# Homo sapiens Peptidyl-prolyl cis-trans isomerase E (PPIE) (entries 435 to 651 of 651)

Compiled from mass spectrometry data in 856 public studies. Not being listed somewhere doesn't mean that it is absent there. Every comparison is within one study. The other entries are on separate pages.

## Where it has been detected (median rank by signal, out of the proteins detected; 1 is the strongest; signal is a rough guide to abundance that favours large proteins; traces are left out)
- A549-ACE2 cells (Homo sapiens with Severe acute respiratory syndrome-related coronavirus) | no. 3100 of 5700 (1 study)
- left ventricle | no. 2800 of 4700 (4 studies, 1700 to 3800)
- iPSC-derived cardiomyocyte differentiation culture | no. 2700 of 4400 (1 study)
- QH cells | no. 2400 of 3500 (1 study)
- SCC13 cells | no. 2700 of 4400 (1 study)
- skull | no. 2900 of 5100 (1 study)
- cancer-associated fibroblasts | no. 3300 of 6700 (2 studies, 3300 to 3400)
- JeKo-1 cells | no. 3000 of 5500 (1 study)
- skin organoid epidermis | no. 3400 of 7100 (1 study)
- HEK293T cells (Homo sapiens with Severe acute respiratory syndrome coronavirus 2) | no. 3000 of 5200 (1 study)
- epidermis of skin equivalent | no. 2500 of 3700 (1 study)
- pancreatic neuroendocrine neoplasm | no. 3400 of 7000 (1 study)
- RPE1 cells | no. 2900 of 5100 (2 studies, 2600 to 3300)
- OE33 cells | no. 2500 of 3700 (1 study)
- AML blasts | no. 2900 of 5000 (1 study)
- astrocytes (Homo sapiens with Human immunodeficiency virus 1 with Severe acute respiratory syndrome coronavirus 2) | no. 3100 of 5600 (1 study)
- brain microvascular endothelial cells | no. 3300 of 6500 (2 studies, 3200 to 3400)
- HPAC cells | no. 3200 of 6100 (1 study)
- KURAMOCHI cells | no. 3000 of 5100 (1 study)
- mesenchymal stem cells | no. 3600 of 7500 (1 study)
- midbrain organoids | no. 3300 of 6300 (1 study)
- right atrium | no. 3000 of 5200 (2 studies, 2900 to 3200)
- 143B cells | no. 2800 of 4500 (1 study)
- dental pulp stem cells | no. 2800 of 4400 (1 study)
- colorectal adenoma | no. 3000 of 5200 (2 studies)
- Calu-3 cells | no. 3600 of 7400 (2 studies, 3100 to 4100)
- urothelial tumoroids | no. 2600 of 3800 (1 study)
- exocrine pancreas parenchyma | no. 3300 of 5900 (1 study)
- keratinocytes | no. 2900 of 4600 (2 studies, 2400 to 3300)
- left atrium | no. 3100 of 5300 (1 study)
- neutrophils | no. 3000 of 5000 (1 study)
- monocyte-derived macrophages | no. 3300 of 5800 (4 studies, 1300 to 4000)
- SW1463 cells | no. 4000 of 8600 (1 study)
- cervical squamous cell carcinoma cells | no. 3400 of 6300 (1 study)
- OVSAHO cells | no. 3100 of 5000 (1 study)
- pluripotent stem cell-derived neurons | no. 2800 of 4100 (1 study)
- aortic smooth muscle cells | no. 3200 of 5300 (1 study)
- pancreatic tumor | no. 4000 of 8200 (2 studies, 2700 to 5200)
- ARPE-19 cells | no. 3500 of 6600 (2 studies, 3000 to 4100)
- liver metastasis | no. 3700 of 7000 (1 study)
- BJ-5ta cells | no. 3500 of 6400 (1 study)
- A549 cells (Homo sapiens with Human adenovirus C serotype 5) | no. 3300 of 5600 (1 study)
- cholangiocytes | no. 3800 of 7500 (1 study)
- MUTZ-3 cells | no. 2900 of 4200 (1 study)
- HLE-B3 cells | no. 3000 of 4600 (1 study)
- astrocytes (Homo sapiens with Severe acute respiratory syndrome coronavirus 2) | no. 3300 of 5600 (1 study)
- WaGa cells (Homo sapiens with Merkel cell polyomavirus) | no. 2900 of 4200 (1 study)
- lung microvascular endothelial cells | no. 3000 of 4600 (1 study)
- Ishikawa cells | no. 3300 of 5400 (2 studies, 2700 to 3900)
- intestinal organoid monolayers (Homo sapiens with microbial community) | no. 3600 of 6300 (1 study)
- jejunal enterocytes | no. 3500 of 6200 (1 study)
- interventricular septum | no. 3300 of 5400 (1 study)
- Huh7 cells (Homo sapiens with SARS coronavirus) | no. 3600 of 6500 (1 study)
- HepAD38 cells | no. 3000 of 4400 (1 study)
- dermal microvascular endothelial cells | no. 3700 of 6700 (2 studies, 2800 to 4600)
- HFFF2 cells | no. 3700 of 6700 (1 study)
- NT2-D1 cells | no. 3200 of 4800 (1 study)
- BT40 cells | no. 3100 of 4600 (1 study)
- SK-N-SH cells (Homo sapiens with Severe acute respiratory syndrome coronavirus 2) | no. 3100 of 4600 (1 study)
- induced neurons | no. 4000 of 7600 (3 studies, 1900 to 4300)
- dermal lymphatic endothelial cells | no. 3100 of 4600 (1 study)
- synovial membrane | no. 3800 of 7000 (1 study)
- CD4+ CAR-T cells | no. 3300 of 5100 (1 study)
- enteroids | no. 3700 of 6300 (1 study)
- DKFZ-BT40 cells | no. 3500 of 5600 (1 study)
- AGS cells | no. 3400 of 5300 (3 studies, 3200 to 3800)
- cultured breast cell line | no. 3900 of 6900 (1 study)
- U1 cells (Homo sapiens with Human immunodeficiency virus 1) | no. 3700 of 6400 (1 study)
- pelvis | no. 3500 of 5400 (1 study)
- pericytes | no. 3800 of 6500 (1 study)
- NIH:OVCAR-3 cells | no. 3300 of 4900 (1 study)
- DKFZ-BT66 cells | no. 3600 of 5700 (1 study)
- SEM cells | no. 4300 of 8100 (1 study)
- Caco-2 cells | no. 3500 of 5200 (3 studies, 2800 to 4000)
- liver sinusoidal endothelial cells | no. 4000 of 6800 (1 study)
- astrocytes | no. 3700 of 5600 (1 study)
- Panc 10.05 cells | no. 3600 of 5500 (1 study)
- Calu-3 cells (Homo sapiens with Severe acute respiratory syndrome coronavirus 2) | no. 4300 of 7400 (3 studies, 3100 to 4400)
- MDA-MB-231-LM2 cells | no. 3700 of 5600 (1 study)
- bronchial epithelial cells | no. 3800 of 5500 (1 study)
- Huh7 cells (Homo sapiens with MERS coronavirus) | no. 4200 of 6900 (1 study)
- bronchial epithelial cells (Homo sapiens with Severe acute respiratory syndrome-related coronavirus) | no. 3800 of 5400 (1 study)
- hTERT RPE-1 cells | no. 4500 of 7800 (2 studies, 3500 to 5500)
- organotypic epidermis | no. 4200 of 6700 (1 study)
- synovial fibroblasts | no. 4000 of 6000 (1 study)
- thoracic aorta | no. 4400 of 6800 (1 study)
- cortical organoids | no. 4100 of 6100 (1 study)
- valve interstitial cells | no. 4600 of 7600 (1 study)
- retinal pigment epithelium | no. 4600 of 7100 (1 study)
- CD8+ CAR-T cells | no. 4300 of 6400 (1 study)
- KM12 cells | no. 4500 of 6700 (1 study)
- patient-derived tumoroids | no. 4500 of 6600 (1 study)
- jejunal enteroids | no. 4600 of 6700 (1 study)
- placenta barrier model | no. 4900 of 7000 (1 study)
- iPSC-derived dopaminergic neurons | no. 5700 of 8800 (1 study)

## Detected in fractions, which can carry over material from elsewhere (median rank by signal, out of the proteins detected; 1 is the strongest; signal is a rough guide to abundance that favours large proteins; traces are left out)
- THP-1 macrophages, culture medium | no. 98 of 430 (1 study)
- K562 cells, lysosomal insoluble fraction | no. 390 of 3600 (1 study)
- THP-1 cells, culture medium | no. 340 of 2000 (1 study)
- RPE1 cells, chromatin | no. 530 of 4600 (1 study)
- HEK293F cells, nucleus | no. 630 of 5100 (1 study)
- HEK293 cells, nucleoplasm | no. 600 of 4000 (1 study)
- SW480 cells, culture medium | no. 800 of 5100 (1 study)
- HEK293 cells, polysome fractions 11-20 | no. 540 of 2300 (1 study)
- HEK293 cells, chromatin | no. 770 of 4500 (1 study)
- LS1034 cells, culture medium | no. 920 of 5700 (1 study)
- U2OS cells, chromatin | no. 740 of 3600 (2 studies, 590 to 890)
- iPSC-derived cardiac fibroblast matrix, decellularized extracellular matrix | no. 940 of 5700 (1 study)
- foreskin fibroblasts, nucleus | no. 850 of 4500 (1 study)
- naive pluripotent stem cells, chromatin | no. 1000 of 5600 (1 study)
- 3D bone model, culture medium | no. 670 of 2300 (1 study)
- HEK293 cells, polysome fractions 9-10 | no. 770 of 2900 (1 study)
- U2OS cells, nucleus | no. 870 of 3100 (1 study)
- BEAS-2B cells, nucleus | no. 990 of 3600 (1 study)
- HEK293 cells, soluble fraction | no. 1100 of 4300 (1 study)
- fibroblasts, nucleus (Homo sapiens with Murine respirovirus) | no. 1500 of 6600 (1 study)
- fibroblasts, nucleus | no. 1500 of 6600 (1 study)
- fibroblasts, cytosol | no. 1600 of 6100 (1 study)
- HEK293T cells, microsomes | no. 1600 of 6400 (1 study)
- fibroblasts, cytosol (Homo sapiens with Murine respirovirus) | no. 1700 of 5900 (1 study)
- IMR-90 cells, insoluble fraction | no. 2100 of 7300 (1 study)

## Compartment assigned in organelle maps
- nucleus | U2OS cells, NCI-H1975 cells, NCI-H2009 cells, NCI-H727 cells, Flp-In 293 cells, HEK293 cells, SGBS adipocytes

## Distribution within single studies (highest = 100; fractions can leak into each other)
- HT-29 cells 100, RKO cells 86, induced pluripotent stem cells 53
- THP-1 cells 100, SET-2 cells 45, UT-7 cells 41, HEL92.1.7 cells 36, down to HL-60 cells 15
- COR-L24 cells 100, KYSE-270 cells 58, TT cells 50, SU.86.86 cells 42
- HuH-1 cells 100, HLE cells 89, SNU-387 cells 88, HLF cells 79, down to PLC/PRF/5 cells 40
- K562 cells 100, LPS141 cells 90, SK-MEL-2 cells 87, A431 cells 78, down to SK-MEL-147 cells 47
- PANC-1 cells 100, SW1990 cells 91, AsPC-1 cells 84, MIA PaCa-2 cells 83, down to Panc 10.05 cells 38
- HuH-1 cells 100, HLE cells 89, SNU-387 cells 87, PH5CH-LTm cells 84, down to PLC/PRF/5 cells 40
- fractions of neural stem cells: nucleus 100, whole 31, cytosol 31
- fractions of HEK293T cells: microsomes 100, whole 76, REEP5-positive ER membrane vesicles 51
- fractions of HEK293T cells: microsomes 100, SEC61b-positive ER membrane vesicles 42, whole 42
- fractions of MDA-MB-231 cells: large extracellular vesicles 100, small extracellular vesicles 76, blebbisomes 29, motile vesicles 27

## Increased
- gemcitabine (20 nM, 24 h) vs untreated — human A375 melanoma cells — 1.5-fold (n=3)
- SARS-CoV-2 infection vs mock — primary human brain astrocytes cultured from healthy cortical tissue — 1.3-fold (n=3)
- HIV-1 and SARS-CoV-2 co-infection vs mock — primary human brain astrocytes cultured from healthy cortical tissue — 1.6-fold (n=3)
- invasive carcinoma vs FOXJ1-negative epithelium — laser-microdissected epithelial cells from human fallopian tube lesions and high-grade serous carcinoma — 1.6-fold (n=6)
- HNF4A DNA-binding domain deletion vs wild type, at day 16 — immature hepatocytes (day 16 of differentiation) derived from human embryonic stem cells — 1.6-fold (n=4)
- Zika virus infection vs mock, in empty-vector control cells — human Huh7.5 hepatoma cells transduced with lentivirus — 2-fold (n=4)
- passage 0 vs day 17 of differentiation — human induced pluripotent stem cells differentiated into keratinocytes in culture — 1.6-fold (n=5)
- day 7 of differentiation vs day 0 iPSCs — human Ff-I01 iPSCs differentiated into hepatocyte-like cells in 2D culture — 1.5-fold (n=3)
- day 17 of differentiation vs day 0 iPSCs — human Ff-I01 iPSCs differentiated into hepatocyte-like cells in 2D culture — 1.7-fold (n=2)
- large cell neuroendocrine carcinoma vs adenocarcinoma — early-stage non-small cell lung cancer tumours — 1.4-fold (n=10)
- classical Hodgkin lymphoma cells vs germinal centre B cells — laser-microdissected cells from FFPE lymph node tissue of a patient with composite lymphoma — 13-fold (n=4, technical repeats)
- MDA-MB-231 triple-negative breast cancer cells vs non-tumorigenic MCF-10A cells — human MDA-MB-231 breast cancer cells vs human MCF-10A breast epithelial cells — 1.7-fold (n=9)
- 100 nM crenolanib vs DMSO control — extracellular vesicles secreted by human MOLM-14 acute myeloid leukemia cells — 1.4-fold (n=3)
- CAF-induced MDSC vs immature dendritic cells — monocyte-derived myeloid cells from healthy human blood donors — quantified only in CAF-induced MDSC (n=3)
- 500 nM brequinar (7 days) vs DMSO — human PaTu-8902 pancreatic cancer cells — 1.3-fold (n=3)
- 5 uM brequinar (7 days) vs DMSO — human PaTu-8902 pancreatic cancer cells — 1.5-fold (n=3)
- fragile X syndrome vs control — neurons differentiated from human pluripotent stem cells — 1.5-fold (n=4)
- signet ring carcinoma cells vs non-cancerous epithelial cells — laser-microdissected cells from formalin-fixed prostate tissue of a patient with signet ring cell carcinoma — 2.7-fold (n=3)
- 48 h after enzymatic dissociation vs undissociated monolayer — human induced pluripotent stem cell-derived retinal pigment epithelium monolayers — 1.3-fold (n=3)
- hypospermatogenesis vs obstructive azoospermia with normal spermatogenesis — formalin-fixed paraffin-embedded testis biopsies from men with azoospermia — 2.9-fold (n=9)
- Sertoli cell only syndrome vs obstructive azoospermia with normal spermatogenesis — formalin-fixed paraffin-embedded testis biopsies from men with azoospermia — 5.5-fold (n=9)
- reconditioning with whole blood vs decellularized — tissue-engineered human veins — 1.7-fold (n=15)

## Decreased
- thalidomide-degrader-resistant vs parental — human A1847 ovarian cancer cells — 2.2-fold (n=4)
- PRDX6 knockdown vs control siRNA — human A549 lung carcinoma cells — 4.7-fold (n=3)
- cortical organoids (IDMA medium) vs undifferentiated iPSCs — 10-week cortical organoids differentiated from human induced pluripotent stem cells vs human induced pluripotent stem cells (UCLiOO017-A-1 line) — 1.9-fold (n=3)
- cortical organoids (BrainPhys medium) vs undifferentiated iPSCs — 10-week cortical organoids differentiated from human induced pluripotent stem cells vs human induced pluripotent stem cells (UCLiOO017-A-1 line) — 3.1-fold (n=3)
- MRPS27 knockout vs wild type — human HEK293 cells — 1.9-fold (n=4)
- sodium butyrate plus IL-5 (5 days) vs undifferentiated — human HL-60 clone 15 cells — 1.9-fold (n=4)
- Ngn2-induced neurons (18 days) vs hiPSCs — human hiPSC-derived Ngn2-induced neurons vs human hiPSCs — 1.8-fold (n=2)
- day 7 of neuronal induction vs undifferentiated iPSCs — human iPSC-derived cells carrying doxycycline-inducible NGN2, cultured feeder-free — 1.9-fold (n=3)
- day 14 of neuronal induction vs undifferentiated iPSCs — human iPSC-derived cells carrying doxycycline-inducible NGN2, cultured feeder-free — 2.1-fold (n=3)
- day 60 vs day 5 of maturation, wild type — human iPSC-derived cardiomyocytes — 1.7-fold (n=3)
- day 7 of neuronal differentiation vs undifferentiated iPSCs — human KOLF2.1J iPSCs differentiated into neurons in culture — 3-fold (n=5)
- day 10 of neuronal differentiation vs undifferentiated iPSCs — human KOLF2.1J iPSCs differentiated into neurons in culture — 4.3-fold (n=5)
- day 14 of neuronal differentiation vs undifferentiated iPSCs — human KOLF2.1J iPSCs differentiated into neurons in culture — 4.9-fold (n=5)
- day 21 of neuronal differentiation vs undifferentiated iPSCs — human KOLF2.1J iPSCs differentiated into neurons in culture — 7.5-fold (n=5)
- day 28 of neuronal differentiation vs undifferentiated iPSCs — human KOLF2.1J iPSCs differentiated into neurons in culture — 8.9-fold (n=5)
- differentiation day 4 (96 h) vs proliferating myoblasts (day -1) — immortalized human KM155C25 skeletal muscle satellite cells — 1.3-fold (n=3)
- hepatocellular carcinoma tumor vs adjacent non-tumor tissue — liver tissue from patients with hepatocellular carcinoma — 1.7-fold (n=124)
- day 15 of differentiation vs day 0, wild type — human LUHMES cells differentiated towards neurons in culture — 2.3-fold (n=3)
- M1 macrophages vs monocytes — monocyte-derived myeloid cells from healthy human blood donors vs monocytes from healthy human blood donors — 2.5-fold (n=3)
- palbociclib (7 days) vs DMSO, in serum-containing medium — human MDA-MB-231 breast cancer cells — 2.1-fold (n=2)
- palbociclib (7 days) vs DMSO, serum-free medium for the last 24 h — human MDA-MB-231 breast cancer cells — 1.8-fold (n=3)
- palbociclib (7 days) vs DMSO — serum-free culture medium of human MDA-MB-231 breast cancer cells — 1.7-fold (n=3)
- day 10 vs day 1 of differentiation, with IGF1 — primary human myotubes differentiated in culture from skeletal muscle myoblasts in serum-free medium — 1.8-fold (n=4)
- PC3 prostate cancer cells vs benign RWPE-1 cells, both in MEM — human PC3 prostate cancer cells vs human RWPE-1 benign prostate epithelial cells — 1.5-fold (n=3)
- day 8 vs day 0 of neuronal induction, 2D culture — human ReNcell neural stem cells differentiated into neurons — 1.3-fold (n=2)
- day 18 vs day 0 of neuronal induction, 2D culture — human ReNcell neural stem cells differentiated into neurons — 1.5-fold (n=2)
- day 18 vs day 0 of neuronal induction, 3D culture — human ReNcell neural stem cells differentiated into neurons — 1.8-fold (n=2)
- palbociclib 6 days vs 2 days — human RPE1 cells arrested in G1 with palbociclib — 1.4-fold (n=3)
- FT671 vs DMSO, undifferentiated — human SH-SY5Y neuroblastoma cells — 1.5-fold (n=3)
- 500 nM decitabine vs untreated — human SKOV3-IP1 ovarian cancer cells — 1.5-fold (n=3)
- Semliki Forest virus infection vs mock — human THP-1 cells — 1.6-fold (n=4)
- PMA-differentiated M0 macrophages vs undifferentiated THP-1 monocytes — PMA-differentiated human THP-1 macrophages vs human THP-1 cells — 1.6-fold (n=3)
- aging vs control — human WI-38 fibroblast cells — 1.9-fold

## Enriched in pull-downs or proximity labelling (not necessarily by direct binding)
- p62 pull-down vs IgG control, untreated cells — anti-p62 immunoprecipitates from human A549 cells vs IgG control immunoprecipitates from human A549 cells — 3.3-fold (n=4)
- KRAS G12V PhastID pull-down vs no-bait control — PhastID proximity-labeling streptavidin pull-downs from human A549 cells — 2.9-fold (n=3)
- BirA*-TLK2 pull-down vs BirA* alone — streptavidin pull-downs of biotinylated proteins from human AD-293 cells transiently expressing BirA* fusions, grown with biotin — 2.4-fold (n=9)
- DHX15 pull-down vs control IgG — immunoprecipitates from cultured human cells carrying a control Renilla sgRNA — 2.8-fold (n=3)
- RBM42-APEX2 pull-down vs parental control without APEX2, untreated — streptavidin pull-downs of biotinylated nuclear proteins from human HCT116 cells — quantified only in RBM42-APEX2 untreated (n=3)
- RBM42-APEX2 pull-down vs parental control without APEX2, both etoposide-treated — streptavidin pull-downs of biotinylated nuclear proteins from human HCT116 cells — quantified only in RBM42-APEX2 etoposide (n=3)
- EYA4-APEX vs cytosolic APEX — APEX proximity-labelling streptavidin pull-downs from human HEK293 cells expressing mu-opioid receptor — 13-fold (n=3)
- BirA-RAD18 vs BirA control, both UV-exposed with biotin — streptavidin pull-downs from human HEK-293 cells expressing AP-ubiquitin and BirA constructs — 2.3-fold (n=3)
- Flag-p62 pull-down vs empty vector pull-down — anti-Flag pull-downs from human HEK293T cells — 4.9-fold (n=3)
- TRIM24 pull-down vs IgG — RIME pull-downs from human MCF-7 cells — quantified only in MCF-7 TRIM24 (n=4)
- SRSF7-GFP pull-down vs GFP alone, both with DMSO-free untreated cells — anti-GFP pull-downs from human MDA-MB-231 cells expressing SRSF7-GFP vs anti-GFP pull-downs from human MDA-MB-231 cells expressing GFP — quantified only in SRSF7-GFP DMSO (n=4)
- poly(I:C) vs poly(C) — nucleic acid affinity pull-downs from lysates of human THP-1 cells — quantified only in poly(I:C) (n=4)
- SUMO2/3 pull-down vs IgG control pull-down, vehicle-treated — RIME chromatin pull-downs from human VCaP cells — quantified only in SUMO DMSO vehicle (n=3)

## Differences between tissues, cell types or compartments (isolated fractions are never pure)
- nucleus vs cytosol, resting cells — Homo sapiens CD4+ T cells — 3-fold higher (n=3)
- isolated cerebral vessels vs bulk cortical tissue — cortical brain tissue of healthy adult humans — 3.2-fold higher (n=4)
- nucleus vs cytoplasm in mock-infected cells — Homo sapiens cultured cells — 7.6-fold higher (n=4)
- foreskin fibroblasts vs H9 embryonic stem cells — Homo sapiens — 1.6-fold higher (n=3)
- nuclear vs cytoplasmic fraction, mock-infected — Homo sapiens foreskin fibroblasts — 13-fold higher (n=3)
- nuclear fraction vs cytoplasmic fraction — Homo sapiens HEK293F cells — 4.2-fold higher (n=4)
- microsomes vs cell lysate — human HEK293T cells expressing cleavable epitope-tagged SEC61b — 2.3-fold higher (n=3)
- HepG2 cells vs PH5CH hepatocytes — Homo sapiens — 1.6-fold lower (n=3)
- HT-29 cells vs iPSCs — Homo sapiens — 1.9-fold higher (n=3)
- hiPS cells vs HEK293 cells, both carrying inducible KRAB-dCas9 — Homo sapiens — 2.4-fold lower (n=3)
- MoVes vs small EVs — extracellular vesicles from human MDA-MB-231 breast cancer cells — 2.7-fold lower (n=3)
- nucleus vs whole cell input — human neural stem cells — 3.2-fold higher (n=4)
- nucleus vs cytosol — human neural stem cells — 3.2-fold higher (n=4)
- RKO cells vs iPSCs — Homo sapiens — 1.6-fold higher (n=3)
- SCC-25 cells vs HSC-6 cells — Homo sapiens — 1.7-fold lower (n=3)

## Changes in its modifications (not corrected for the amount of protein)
- K134 acetylation (Q9UNP9): HDAC3 knockout with catalytically inactive HDAC3 vs wild type — human HAP1 cells — 1.4-fold higher (n=3)
- S97 phosphorylation (Q9UNP9): vvDD-IL2 vaccinia virus infection vs mock — human PANC-1 pancreatic carcinoma cells — 1.4-fold higher (n=4)